== Nucleoporin NDC1 (NDC1), Homo sapiens (entries 1 to 203 of 610) ==

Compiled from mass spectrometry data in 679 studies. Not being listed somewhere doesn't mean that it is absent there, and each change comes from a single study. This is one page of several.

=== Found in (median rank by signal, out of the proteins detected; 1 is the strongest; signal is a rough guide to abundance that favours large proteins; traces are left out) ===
• D283 Med cells; rank 870 of 9600 (1 study)
• HEK293T cells (Homo sapiens with Human immunodeficiency virus 2); rank 260 of 810 (1 study)
• SK-BR-3 cells; rank 1100 of 5600 (1 study)
• sperm; rank 970 of 4500 (6 studies, 780 to 1800)
• MDA-MB-231-LM2 cells; rank 1100 of 5600 (1 study)
• Huh7 cells (Homo sapiens with MERS coronavirus); rank 1300 of 6900 (1 study)
• cardiac organoids; rank 1300 of 6600 (1 study)
• KYSE-270 cells; rank 1600 of 8300 (1 study)
• MEL202 R625G-DEG cells; rank 1600 of 7900 (1 study)
• Huh7 cells (Homo sapiens with SARS coronavirus); rank 1400 of 6500 (1 study)
• bladder cancer cell lines; rank 1300 of 4900 (1 study)
• SNU-C5 cells (Homo sapiens with Escherichia coli); rank 1800 of 9100 (1 study)
• SNU-C5 cells; rank 1800 of 8000 (1 study)
• induced hepatocytes; rank 1600 of 5900 (1 study)
• embryonic stem cells; rank 1700 of 7100 (6 studies, 990 to 2500)
• 2-cell embryo; rank 1600 of 6100 (1 study)
• Mast97 cells; rank 2000 of 8700 (1 study)
• SU.86.86 cells; rank 1900 of 7900 (1 study)
• KCNR cells; rank 2000 of 8700 (1 study)
• NBL-S cells; rank 1400 of 3900 (1 study)
• NCI-H23 cells; rank 1700 of 6100 (2 studies, 1200 to 2200)
• MDA-MB-435 cells; rank 1000 of 2000 (1 study)
• neural stem cells; rank 2100 of 8400 (2 studies, 1400 to 2700)
• iPSC-derived cardioids; rank 1500 of 4600 (1 study)
• 293T cells; rank 2000 of 7600 (1 study)
• HPAC cells; rank 1800 of 6100 (1 study)
• 293T cells (Homo sapiens with Severe acute respiratory syndrome coronavirus 2); rank 2000 of 7600 (1 study)
• lung microvascular endothelial cells; rank 1500 of 4600 (1 study)
• glioblastoma stem cells; rank 1100 of 2500 (1 study)
• OMM2.3 cells; rank 1300 of 3300 (1 study)
• 1321N1 cells; rank 2400 of 11000 (1 study)
• RD cells; rank 2100 of 7700 (2 studies, 1700 to 2400)
• HL-60 cells; rank 1800 of 5700 (3 studies, 1600 to 2000)
• proximal tubular epithelial cells; rank 1900 of 6400 (1 study)
• HEK293T cells (Homo sapiens with Severe acute respiratory syndrome coronavirus 2); rank 1800 of 5200 (1 study)
• NT2 cells; rank 1900 of 6100 (2 studies, 1400 to 2500)
• pancreatic cancer cells; rank 2000 of 6300 (3 studies, 1600 to 3300)
• MAST109 cells; rank 2300 of 8700 (1 study)
• SCaBER cells; rank 1800 of 5400 (1 study)
• RH36 cells; rank 1600 of 4300 (1 study)
• CD4+ CAR-T cells; rank 1800 of 5100 (1 study)
• induced pluripotent stem cells; rank 2200 of 7300 (17 studies, middle half 1900 to 2700)
• LPS141 cells; rank 2100 of 6600 (1 study)
• KMS-34 cells; rank 1800 of 4700 (1 study)
• germinal vesicle oocytes; rank 2000 of 6000 (1 study)
• QBI-293 cells; rank 2200 of 7000 (1 study)
• testis; rank 2000 of 5700 (1 study)
• NALM-6 cells; rank 2400 of 8100 (1 study)
• naive pluripotent stem cells; rank 1700 of 4300 (1 study)
• SK-MEL-239 cells; rank 1800 of 4700 (1 study)
• LNCaP AI cells; rank 2200 of 6700 (1 study)
• SaOS-2 cells; rank 2200 of 7000 (1 study)
• urothelial tumoroids; rank 1600 of 3800 (1 study)
• PEO1 cells; rank 2100 of 6300 (1 study)
• SK-MEL-28 cells; rank 2200 of 7000 (2 studies, 630 to 3900)
• Huh7 cells (Homo sapiens with Severe acute respiratory syndrome coronavirus 2); rank 2100 of 5900 (2 studies, 1600 to 2600)
• MDA-MB-468 cells; rank 2200 of 6200 (4 studies, 990 to 2900)
• SK-N-BE(2) cells; rank 2200 of 6600 (2 studies, 2200 to 2300)
• Flp-In T-REx 293 cells; rank 2500 of 8300 (1 study)
• NCI-H1568 cells; rank 2400 of 7200 (1 study)
• SKOV3-IP1 cells; rank 2200 of 6300 (1 study)
• NCI-H929 cells; rank 2600 of 8500 (1 study)
• prostate cancer cells; rank 2600 of 8400 (2 studies, 1800 to 3400)
• TIG-3 cells; rank 2300 of 6700 (1 study)
• iPS cells; rank 2400 of 7100 (2 studies, 1800 to 2900)
• Ewing sarcoma xenograft tumors (Homo sapiens with Mus musculus); rank 2100 of 5600 (1 study)
• Huh7 cells; rank 2500 of 7400 (9 studies, middle half 1900 to 3300)
• HAP1 cells; rank 2400 of 7100 (10 studies, middle half 1800 to 3200)
• Huh1 cells; rank 2200 of 5900 (2 studies, 2100 to 2300)
• hESC-derived organoids; rank 2500 of 7200 (1 study)
• K562 cells; rank 2400 of 6900 (15 studies, middle half 2100 to 2800)
• DAOY cells; rank 2300 of 5900 (2 studies, 1900 to 2600)
• HSMM-C3 cells; rank 1900 of 4100 (1 study)
• NLF cells; rank 1800 of 3600 (1 study)
• UM-UC-3 cells; rank 2100 of 5200 (1 study)
• T-REx-293 cells; rank 2500 of 7100 (2 studies, 2100 to 2900)
• skin tumor; rank 2400 of 6500 (1 study)
• iPSC-derived neural cells; rank 2700 of 8300 (1 study)
• HaCaT cells; rank 2700 of 8400 (3 studies, 2300 to 2800)
• osteosarcoma cells; rank 2500 of 7100 (1 study)
• HEK293 cells; rank 2400 of 6800 (37 studies, middle half 2100 to 3000)
• JHOC-5 cells; rank 2500 of 6900 (2 studies, 2300 to 2600)
• retinal pigment epithelium; rank 2500 of 7100 (1 study)
• BT40 cells; rank 2000 of 4600 (1 study)
• Hs 578T cells; rank 2300 of 5800 (1 study)
• LM3 cells; rank 2200 of 5300 (1 study)
• HaCaT cells (Homo sapiens with Human alphaherpesvirus 1); rank 2300 of 5800 (1 study)
• iPSC-derived cardiac cells; rank 2500 of 6800 (1 study)
• cultured breast cell line; rank 2500 of 6900 (1 study)
• HT-1080 cells; rank 2700 of 8200 (3 studies, 2000 to 3800)
• BT-474 cells; rank 2600 of 7700 (2 studies, 1700 to 3600)
• MCF10A cells; rank 2500 of 6800 (6 studies, 1100 to 3200)
• oocytes; rank 1300 of 1900 (1 study)
• foreskin fibroblasts; rank 2900 of 9000 (1 study)
• iPSC-derived cardiomyocytes; rank 2400 of 6200 (3 studies, 2100 to 2900)
• giant cell tumor of bone cells; rank 2500 of 7000 (1 study)
• A375R cells; rank 2300 of 5600 (1 study)
• HUVEC-CS cells; rank 2300 of 5900 (1 study)
• GP2d cells; rank 2400 of 6200 (1 study)
• HCT116 cells; rank 2400 of 6000 (23 studies, middle half 2200 to 2600)
• PSN1 cells; rank 2900 of 8900 (1 study)
• ovarian clear cell carcinoma cells; rank 2400 of 6100 (1 study)
• N/TERT-1 keratinocytes; rank 2600 of 6900 (1 study)
• HEK293T cells; rank 2400 of 6000 (32 studies, middle half 2000 to 3000)
• NT2-D1 cells; rank 2200 of 4800 (1 study)
• HCT-15 cells; rank 2300 of 5400 (1 study)
• IGROV1 cells; rank 2200 of 5200 (1 study)
• A549 cells (Homo sapiens with Simian adenovirus Y25 with Severe acute respiratory syndrome coronavirus 2); rank 2500 of 6400 (1 study)
• KM12SM cells; rank 2600 of 6700 (1 study)
• JJN-3 cells; rank 2900 of 8400 (1 study)
• gastric cancer cell lines; rank 2700 of 7500 (1 study)
• SF188 cells; rank 1700 of 2800 (1 study)
• DLD-1 cells; rank 2400 of 5600 (6 studies, 1300 to 4200)
• trophectoderm-like cells; rank 3000 of 8600 (1 study)
• AML cells; rank 2400 of 5700 (3 studies, 1600 to 2800)
• bone marrow mesenchymal stem cells; rank 2700 of 7100 (1 study)
• OVCAR-8 cells; rank 2500 of 6300 (2 studies, 2100 to 2900)
• CaOV3 cells; rank 2300 of 5000 (1 study)
• THP-1 macrophages (Homo sapiens with Vaccinia virus); rank 2700 of 7200 (1 study)
• diffuse intrinsic pontine glioma cells; rank 1900 of 3300 (1 study)
• LS180 cells; rank 3400 of 11000 (1 study)
• LNCaP cells; rank 2500 of 6000 (7 studies, 470 to 4100)
• OVCAR-3 cells; rank 3000 of 8700 (2 studies, 2800 to 3200)
• A673 cells; rank 2500 of 5900 (2 studies, 1800 to 3200)
• SK-N-BE(2) cells (Homo sapiens with Human alphaherpesvirus 3); rank 2400 of 5600 (1 study)
• MV4-11 cells; rank 2700 of 6700 (5 studies, 2000 to 4000)
• A2780 cells; rank 2600 of 6300 (2 studies, 2400 to 2800)
• MOLT-4 cells; rank 2400 of 5600 (2 studies, 2100 to 2800)
• Hep3B2.1-7 cells; rank 2700 of 6600 (1 study)
• Caco-2 cells; rank 2700 of 6800 (3 studies, 2500 to 3600)
• SNU-423 cells; rank 2700 of 6600 (1 study)
• THP-1 cells; rank 2400 of 5100 (15 studies, middle half 2000 to 2600)
• iPSC-derived neuronal cells; rank 2900 of 7600 (1 study)
• H4 neuroglioma cells; rank 2000 of 3500 (1 study)
• brainstem organoids; rank 1800 of 3000 (1 study)
• T cells; rank 2400 of 5300 (2 studies, 2100 to 2800)
• OV231 cells; rank 2800 of 7200 (1 study)
• OE33 cells; rank 2500 of 5500 (1 study)
• MOLM-13 cells; rank 2300 of 4800 (4 studies, 1600 to 3400)
• OVSAHO cells; rank 2400 of 5000 (1 study)
• BxPC-3 cells; rank 2000 of 3400 (2 studies)
• HMC3 cells; rank 3000 of 8100 (2 studies, 2800 to 3200)
• SH-SY5Y cells; rank 2900 of 7500 (11 studies, middle half 2300 to 3100)
• HCCLM3 cells; rank 2600 of 5800 (1 study)
• MIA PaCa-2 cells; rank 2700 of 6100 (7 studies, 1800 to 3900)
• HMy2.C1R cells; rank 3000 of 7700 (1 study)
• HEK293 Flp-In cells; rank 3200 of 8400 (1 study)
• neuroblastoma cells; rank 2100 of 3800 (1 study)
• Jurkat cells; rank 2800 of 6500 (9 studies, middle half 2500 to 3400)
• kidney organoids; rank 2200 of 4200 (1 study)
• acute myeloid leukemia cells; rank 2300 of 4300 (1 study)
• TT cells; rank 3100 of 8100 (1 study)
• AC16 cells; rank 2800 of 6500 (2 studies)
• MDA-MB-231 cells; rank 2600 of 5600 (21 studies, middle half 2000 to 3200)
• EGI-1 cells; rank 2600 of 5800 (1 study)
• CD8+ CAR-T cells; rank 2800 of 6400 (1 study)
• MFM223 and MDA-MB-231 cells; rank 2900 of 6900 (1 study)
• A549 cells (Homo sapiens with Influenza A virus); rank 3200 of 8600 (3 studies, 3000 to 4000)
• cultured cancer cells; rank 3200 of 8300 (1 study)
• Panc 10.05 cells; rank 2600 of 5500 (1 study)
• RPMI-8226 cells; rank 2800 of 6200 (2 studies, 1400 to 4100)
• CD4+ T cells; rank 3100 of 7700 (2 studies, 1100 to 5100)
• LX-2 cells; rank 3000 of 7300 (2 studies, 1900 to 4100)
• 143B cells; rank 2400 of 4500 (1 study)
• Caco-2 cells (Homo sapiens with Severe acute respiratory syndrome coronavirus 2); rank 2800 of 6300 (2 studies, 2000 to 3600)
• COR-L24 cells; rank 3300 of 8500 (1 study)
• T24 cells; rank 3100 of 7700 (2 studies, 2800 to 3400)
• Ramos cells; rank 2900 of 6600 (3 studies, 2200 to 3100)
• SK-N-BE(2)-C cells; rank 2500 of 4700 (1 study)
• peripheral blood AML blasts; rank 2700 of 5500 (1 study)
• HFFF-TERT fibroblasts (Homo sapiens with Vaccinia virus); rank 3000 of 6900 (2 studies, 2900 to 3100)
• blood neutrophils; rank 2600 of 5000 (1 study)
• HFFF2 cells (Homo sapiens with Human betaherpesvirus 5); rank 3000 of 6800 (1 study)
• GAMG cells; rank 3000 of 7000 (2 studies)
• lymphoma cell lines; rank 3500 of 9100 (1 study)
• LGG275 astrocytoma cells; rank 2600 of 5300 (1 study)
• ES-2 cells; rank 2500 of 4800 (1 study)
• PLB-985 cells; rank 2800 of 5900 (1 study)
• organotypic epidermis; rank 3000 of 6700 (1 study)
• PC-3 cells; rank 3000 of 6600 (8 studies, middle half 2300 to 3200)
• SW480 cells; rank 3100 of 6900 (7 studies, 1400 to 4500)
• BT-20 cells; rank 3300 of 8100 (1 study)
• HepG2 cells; rank 3200 of 7400 (14 studies, middle half 3000 to 3300)
• tumor; rank 2900 of 6200 (1 study)
• AsPC-1 cells; rank 3000 of 6700 (1 study)
• peripheral blood mononuclear cells; rank 2800 of 5500 (2 studies, 2300 to 3200)
• urothelial tumor cells; rank 2300 of 3700 (1 study)
• HT-29 cells; rank 3300 of 7500 (5 studies, 890 to 3700)
• NIH:OVCAR-3 cells; rank 2700 of 4900 (1 study)
• HFFF-TERT fibroblasts (Homo sapiens with Human betaherpesvirus 5); rank 3200 of 7000 (2 studies, 2900 to 3500)
• HFFF-TERT fibroblasts; rank 3100 of 6900 (2 studies, 3100 to 3200)
• SW1463 cells; rank 3500 of 8600 (1 study)
• A549 cells; rank 3200 of 7100 (20 studies, middle half 2900 to 4200)
• Calu-3 cells (Homo sapiens with Severe acute respiratory syndrome coronavirus 2); rank 3300 of 7400 (4 studies, 2200 to 3700)
• AMO-1 cells; rank 2400 of 3900 (2 studies, 1300 to 3400)
• cerebral organoids; rank 3100 of 6800 (5 studies, 2400 to 4200)
• UT-7 cells; rank 2900 of 5900 (1 study)
• U2OS cells; rank 3100 of 6600 (11 studies, middle half 2200 to 3400)
• pluripotent stem cells; rank 2900 of 5600 (1 study)
• induced neurons; rank 3300 of 7600 (3 studies, 3000 to 3400)
• cortical organoids; rank 2700 of 4800 (1 study)
• Merkel cell carcinoma xenograft tumor (Homo sapiens with Mus musculus); rank 4000 of 11000 (1 study)
• BE(2)-C cells; rank 3300 of 7400 (1 study)